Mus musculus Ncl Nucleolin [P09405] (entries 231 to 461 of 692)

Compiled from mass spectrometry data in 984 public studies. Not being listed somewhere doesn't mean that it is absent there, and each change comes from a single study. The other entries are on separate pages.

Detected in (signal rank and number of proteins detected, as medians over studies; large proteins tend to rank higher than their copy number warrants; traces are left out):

  splenic red pulp macrophages  #290 of 6400 (1 study)
  synovial fluid  #160 of 2000 (1 study)
  flexor digitorum brevis muscle  #150 of 1700 (1 study)
  colonic mucus  #140 of 1500 (1 study)
  bone marrow inflammatory monocytes  #300 of 6700 (1 study)
  trachea  #130 of 1300 (1 study)
  gastric epithelial cells  #240 of 4400 (1 study)
  femur  #220 of 3700 (2 studies, 63 to 380)
  Paneth cells  #250 of 4600 (1 study)
  pancreatic islets  #270 of 5500 (7 studies, 36 to 440)
  C2C12 myotubes  #220 of 3700 (4 studies, 93 to 990)
  intestinal crypts  #230 of 3800 (2 studies, 160 to 290)
  cecal submucosal edema  #170 of 2100 (1 study)
  Paneth cells (Mus musculus with Salmonella enterica)  #250 of 4600 (1 study)
  stomach  #330 of 7700 (3 studies, 280 to 670)
  forebrain  #260 of 4700 (2 studies, 42 to 480)
  prefrontal cortex  #290 of 5600 (4 studies, 150 to 420)
  gonadal adipose tissue  #320 of 6400 (1 study)
  peritoneal macrophages  #330 of 6800 (1 study)
  embryo  #290 of 5400 (2 studies, 17 to 570)
  hippocampal slice culture  #170 of 1800 (1 study)
  primary neurons  #290 of 5000 (2 studies, 280 to 300)
  olfactory bulb  #250 of 3600 (3 studies, 120 to 430)
  kidney (Mus musculus with Mouse kidney parvovirus)  #190 of 2100 (1 study)
  visceral adipose tissue  #330 of 6300 (2 studies, 150 to 510)
  midbrain  #290 of 5100 (1 study)
  small intestine epithelium  #270 of 4200 (2 studies, 160 to 390)
  dendritic cells  #100 of 560 (1 study)
  retinal progenitor cells  #300 of 4700 (1 study)
  Hoxb8-derived neutrophils  #270 of 3900 (1 study)
  type II pneumocytes  #170 of 1600 (1 study)
  seminal vesicle  #100 of 560 (1 study)
  intestinal epithelial cells  #380 of 7300 (1 study)
  hippocampal CA pyramidal cell layer  #280 of 3800 (1 study)
  Hoxb8-derived macrophages  #330 of 5100 (2 studies, 150 to 500)
  ear dermis  #200 of 2000 (1 study)
  dorsal root ganglion  #410 of 7900 (3 studies, 270 to 520)
  cerebellum  #280 of 3500 (12 studies, middle half 210 to 340)
  quadriceps muscle  #270 of 3100 (3 studies, 270 to 1000)
  8-cell embryo  #210 of 1900 (4 studies, 140 to 300)
  cerebral microvessels  #240 of 2300 (1 study)
  myeloid-derived suppressor cells  #93 of 340 (1 study)
  cornea  #160 of 1000 (2 studies, 120 to 200)
  bone marrow-derived dendritic cells (Mus musculus with Murine coronavirus)  #260 of 2600 (1 study)
  bone marrow myeloid cells  #90 of 300 (1 study)
  cecum  #340 of 4200 (1 study)
  periodontal ligament  #120 of 500 (1 study)
  cultured hippocampal neurons  #360 of 4400 (1 study)
  frontal cortex  #360 of 4200 (3 studies, 250 to 760)
  pancreatic cancer organoids  #390 of 5100 (1 study)
  full-grown oocytes  #320 of 3200 (2 studies, 260 to 380)
  calvarial osteoblasts  #390 of 4800 (1 study)
  tendon  #310 of 3000 (2 studies, 270 to 350)
  oocytes  #260 of 2000 (9 studies, middle half 120 to 350)
  pulmonary artery smooth muscle cells  #270 of 2200 (1 study)
  striatum  #410 of 4700 (11 studies, middle half 360 to 570)
  muscle-tendon junction  #350 of 3400 (1 study)
  4-cell embryo  #250 of 1700 (4 studies, 190 to 410)
  granulosa cells  #340 of 3200 (1 study)
  gonadal white adipocytes  #530 of 7600 (1 study)
  peripheral nerve  #330 of 2900 (1 study)
  skeletal muscle  #350 of 3200 (17 studies, middle half 290 to 760)
  kidney  #430 of 4800 (28 studies, middle half 230 to 550)
  circle of Willis  #400 of 4000 (1 study)
  humerus  #100 of 240 (1 study)
  kidney tubules  #510 of 6100 (2 studies, 380 to 630)
  intestinal crypt (Paneth cell-enriched)  #200 of 1000 (1 study)
  subcutaneous adipose tissue  #510 of 6200 (2 studies, 430 to 600)
  thalamus  #470 of 5200 (2 studies, 210 to 730)
  cerebral cortex  #440 of 4400 (16 studies, middle half 370 to 630)
  pancreatic beta cells  #350 of 2700 (2 studies, 230 to 460)
  liver  #440 of 4400 (98 studies, middle half 250 to 600)
  ventral tegmental area  #380 of 3200 (1 study)
  soleus muscle  #440 of 4200 (7 studies, 260 to 1500)
  cortico-hippocampal neurons  #420 of 3800 (1 study)
  brain  #460 of 4400 (46 studies, middle half 270 to 610)
  left atrium  #520 of 5300 (2 studies, 450 to 580)
  intestinal dendritic cells  #170 of 580 (1 study)
  cornea (Mus musculus with Homo sapiens)  #210 of 830 (1 study)
  thoracic aorta  #480 of 4400 (2 studies, 440 to 510)
  1-cell embryo  #320 of 2000 (2 studies, 290 to 350)
  germinal vesicle oocytes  #450 of 3800 (2 studies, 420 to 470)
  brainstem  #520 of 5000 (2 studies, 300 to 740)
  aortic root  #370 of 2400 (1 study)
  2-cell embryo  #330 of 1800 (2 studies, 300 to 360)
  kidney cortex  #320 of 1700 (2 studies, 160 to 490)
  back skin dermis  #340 of 1900 (1 study)
  right atrium  #590 of 5500 (2 studies, 520 to 660)
  sciatic nerve  #590 of 5500 (6 studies, 200 to 1100)
  mixed forebrain culture  #460 of 3300 (1 study)
  MII oocytes  #500 of 3800 (4 studies, 440 to 940)
  metaphase II oocytes  #340 of 1600 (1 study)
  motor cortex  #380 of 2100 (1 study)
  late 2-cell embryo  #610 of 5200 (2 studies, 500 to 730)
  hippocampus  #550 of 4100 (46 studies, middle half 350 to 790)
  extensor digitorum longus muscle  #500 of 3400 (2 studies, 240 to 760)
  liver-recruited macrophages  #590 of 4600 (1 study)
  aortic arch  #380 of 1900 (2 studies, 260 to 500)
  prostate  #480 of 3100 (2 studies, 390 to 570)
  brain interstitial fluid  #200 of 510 (1 study)
  cochlea  #320 of 1300 (1 study)
  small mesenteric artery  #300 of 1100 (1 study)
  subcutaneous white adipose tissue  #720 of 6100 (3 studies, 340 to 1000)
  heart  #540 of 3400 (35 studies, middle half 410 to 890)
  spinal cord  #530 of 3300 (5 studies, 330 to 960)
  superior mesenteric artery  #480 of 2400 (1 study)
  bone marrow-derived macrophages (Mus musculus with Mycobacterium avium)  #450 of 2100 (1 study)
  hypothalamus  #620 of 3900 (9 studies, middle half 550 to 660)
  saliva  #520 of 2700 (1 study)
  late 1-cell embryo  #720 of 5200 (2 studies, 600 to 840)
  aorta  #540 of 2800 (6 studies, 300 to 640)
  heart left ventricle  #550 of 2900 (7 studies, 63 to 740)
  nucleus accumbens  #430 of 1700 (4 studies, 240 to 650)
  left ventricle  #730 of 4700 (6 studies, 520 to 1200)
  right ventricle  #730 of 4800 (4 studies, 540 to 910)
  lens fiber cells  #520 of 2300 (1 study)
  epididymal white adipose tissue  #760 of 4800 (5 studies, 270 to 1500)
  middle cerebral artery  #360 of 1100 (1 study)
  ascites  #430 of 1500 (2 studies, 340 to 530)
  brown adipose tissue  #720 of 3800 (12 studies, middle half 520 to 770)
  bronchoalveolar lavage fluid  #510 of 1900 (2 studies, 500 to 520)
  cardiomyocytes  #500 of 1800 (3 studies, 340 to 730)
  dentate gyrus  #750 of 3800 (2 studies, 190 to 1300)
  sperm  #790 of 4200 (3 studies, 700 to 1200)
  cortex  #750 of 3400 (4 studies, 480 to 1600)
  intestinal smooth muscle  #410 of 960 (1 study)
  amniotic fluid  #300 of 530 (1 study)
  corpus callosum  #1000 of 5100 (2 studies, 880 to 1100)
  mammary xenograft tumor (Homo sapiens with Mus musculus)  #1300 of 8100 (1 study)
  oocytes and preimplantation embryos  #740 of 2600 (1 study)
  gastrocnemius muscle  #820 of 3100 (6 studies, 350 to 1000)
  blood plasma  #620 of 1700 (2 studies, 610 to 630)
  tibialis anterior muscle  #700 of 1900 (4 studies, 490 to 870)
  lacrimal gland  #610 of 1500 (1 study)
  caudate putamen  #640 of 1500 (1 study)
  ventral mesencephalon  #640 of 1500 (1 study)
  intestinal villus  #540 of 1000 (1 study)
  triceps brachii muscle  #800 of 2000 (1 study)
  medial forebrain bundle  #710 of 1500 (1 study)
  cecal contents (microbial community with Mus musculus)  #790 of 1800 (1 study)
  medial prefrontal cortex  #960 of 2400 (1 study)
  heart infarct border zone  #1100 of 2900 (1 study)
  Purkinje cells  #1200 of 2600 (1 study)
  pancreatic ductal adenocarcinoma xenograft (Homo sapiens with Mus musculus)  #1300 of 2800 (1 study)
  cerebrospinal fluid  #1100 of 2000 (2 studies, 1000 to 1300)
  rectus femoris muscle  #1400 of 2700 (1 study)
  hippocampal graft (Homo sapiens with Mus musculus)  #3400 of 7600 (1 study)

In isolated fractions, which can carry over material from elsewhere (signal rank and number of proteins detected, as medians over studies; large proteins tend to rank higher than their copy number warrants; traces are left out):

  embryonic stem cells, ribosome-associated proteins  #1 of 730 (1 study)
  embryonic stem cells, nucleus  #4 of 4200 (3 studies, 1 to 15)
  embryonic stem cells, ribosome pellet  #2 of 730 (1 study)
  embryonic stem cells, nuclear extract  #4 of 3200 (2 studies, 4 to 5)
  embryonic tissues, ribosomes  #2 of 570 (1 study)
  embryonic stem cells, chromatin  #5 of 3400 (6 studies, 3 to 10)
  early differentiated embryonic stem cells, chromatin  #6 of 4200 (1 study)
  pluripotent stem cells, chromatin  #7 of 5600 (1 study)
  epiblast stem cells, chromatin  #7 of 4000 (1 study)
  embryonic stem cells, mitotic chromosomes  #9 of 3100 (1 study)
  iKras PDAC cells, RNA-bound proteins (OOPS interface)  #8 of 2200 (1 study)
  hepatic stellate cells, cytosol  #12 of 3100 (1 study)
  embryonic stem cells, cytosol  #14 of 3300 (1 study)
  thymus, ribosomes  #4 of 230 (1 study)
  liver, nucleus  #15 of 2800 (1 study)
  embryonic fibroblasts, chromatin gradient fraction 5  #7 of 570 (1 study)
  MH-S cells, extracellular vesicles  #21 of 4300 (1 study)
  macrophages, ribosomes  #13 of 1400 (1 study)
  bone marrow, cytoplasm  #30 of 7300 (1 study)
  embryonic fibroblasts, chromatin gradient fraction 4  #17 of 1900 (1 study)
  mesothelial cells, cytosol  #26 of 4200 (1 study)
  liver, pericentric heterochromatin  #20 of 2100 (1 study)
  neocortex, 80S ribosomes  #21 of 2200 (1 study)
  retina outer nuclear layer, outer nuclear layer  #26 of 3200 (1 study)
  bone marrow-derived dendritic cells, phagosomes  #22 of 2300 (1 study)
  bone marrow, membranes  #46 of 8500 (1 study)
  embryonic fibroblasts, chromatin gradient fraction 3  #16 of 990 (1 study)
  leptotene/zygotene spermatocytes, chromatin  #21 of 1700 (1 study)
  hepatic stellate cells, membranes  #33 of 3900 (1 study)
  brain, pericentric heterochromatin  #30 of 2800 (1 study)
  liver, post-nuclear supernatant  #36 of 3800 (1 study)
  embryonic fibroblasts, chromatin gradient fraction 2  #31 of 1900 (1 study)
  MIN6 cells, extracellular vesicles  #23 of 1100 (1 study)
  COPI vesicles  #17 of 560 (1 study)
  cytotoxic T cells, culture medium  #24 of 1000 (1 study)
  forebrain excitatory neurons, nucleus  #35 of 2100 (1 study)
  small intestinal epithelial cells, membranes  #63 of 6400 (1 study)
  small intestinal epithelial cells, cytosol  #58 of 4900 (1 study)
  embryonic stem cells, acid-extracted histones  #22 of 720 (2 studies, 15 to 30)
  stem cells, chromatin  #55 of 4300 (1 study)
  Renca cells, extracellular vesicles  #25 of 840 (1 study)
  brain, nucleus  #51 of 3100 (1 study)
  pancreas, soluble fraction  #59 of 4000 (1 study)
  embryonic fibroblasts, membranes  #57 of 3700 (1 study)
  C2C12 cells, nucleus  #78 of 5800 (1 study)
  mesothelial cells, membranes  #80 of 6000 (1 study)
  SCLC cells, extracellular vesicles  #52 of 2300 (1 study)
  brain, RNA-bound proteins (XRNAX)  #29 of 670 (1 study)
  C2C12 cells, cytoplasm  #94 of 6900 (1 study)
  pancreatic cancer cells, culture medium  #61 of 2800 (1 study)
  RAW264.7 cells, extracellular vesicles  #37 of 930 (1 study)
  8661 pancreatic cancer cells, culture medium  #65 of 2600 (1 study)
  cortical cultures, culture medium  #64 of 2500 (1 study)
  MC38 cells, culture medium  #55 of 1800 (1 study)
  cortical cultures, culture medium (Mus musculus with Human alphaherpesvirus 1)  #71 of 2600 (1 study)
  pancreatic cancer cell lines, culture medium  #37 of 650 (1 study)
  cancer-associated fibroblasts, culture medium  #90 of 3400 (1 study)
  RAW264.7 cells, phagosomes  #82 of 2800 (1 study)
  Neuro-2a cells, insoluble fraction  #45 of 800 (1 study)
  Neuro-2a cells, soluble fraction  #57 of 1300 (1 study)
  J774 macrophages, light membranes  #91 of 3100 (1 study)
  primary hepatocytes, insoluble fraction  #82 of 2200 (1 study)
  forebrain, ribosome-enriched fraction  #36 of 400 (1 study)
  embryonic fibroblasts, culture medium  #88 of 2300 (2 studies, 7 to 170)
  E0771 LM2 cells, plasma membrane  #110 of 3300 (1 study)
  brain, ribosomes  #38 of 340 (1 study)
  testis, 80S ribosomes  #79 of 1400 (1 study)
  neocortex, polysomes  #94 of 2000 (1 study)
  hepatocytes, culture medium  #81 of 1400 (1 study)
  astrocytes, culture medium  #130 of 3400 (1 study)
  spinal cord, insoluble fraction  #140 of 3800 (1 study)
  pachytene/diplotene/diakinesis spermatocytes, chromatin  #100 of 2000 (1 study)
  brain endothelial cells, culture medium  #100 of 2000 (1 study)
  9091 pancreatic cancer cells, culture medium  #120 of 2700 (1 study)
  heart left ventricle, soluble fraction  #140 of 3800 (1 study)
  Tm1 cells, culture medium  #71 of 940 (1 study)
  RAW264.7 cells, culture medium  #62 of 680 (1 study)
  MC3T3-E1 osteoblasts, extracellular vesicles  #61 of 650 (1 study)
  mouse embryonic fibroblasts, extracellular vesicles  #50 of 380 (1 study)
  pancreatic ductal adenocarcinoma cells, integrin adhesion complexes  #57 of 420 (1 study)
  bone marrow c-Kit+ cells, culture medium  #91 of 1000 (1 study)
  prostate dorsolateral lobe, extracellular matrix  #100 of 1200 (1 study)
  Melan-a cells, culture medium  #87 of 850 (1 study)
  bone marrow-derived macrophages, culture medium  #100 of 1200 (1 study)